**Metabolites identified in raw grapefruit (Citrus x paradisi) ethanol extract**

Raw grapefruit was extracted with ethanol and profiled by reverse-phase liquid chromatography with positive-mode tandem mass spectrometry. Compounds were named by matching fragmentation spectra to libraries, so the list captures only a handful of known molecules.

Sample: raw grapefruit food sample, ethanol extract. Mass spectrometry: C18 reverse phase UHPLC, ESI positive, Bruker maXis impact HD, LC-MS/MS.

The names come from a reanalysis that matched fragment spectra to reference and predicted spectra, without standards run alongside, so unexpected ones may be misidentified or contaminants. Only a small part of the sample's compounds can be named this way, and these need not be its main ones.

Citropten
N-Methyltyramine
N6-Threonylcarbamoyladenosine
Phenylalanine
Sinapic acid
Tryptophan
Tyrosine

N-Methyltyramine is a protoalkaloid amine characteristic of citrus fruit and juice, and citropten is a citrus coumarin. N6-Threonylcarbamoyladenosine is a modified nucleoside from transfer RNA, which is expected in any living tissue. The remaining entries are free aromatic amino acids and sinapic acid, a common plant hydroxycinnamic acid.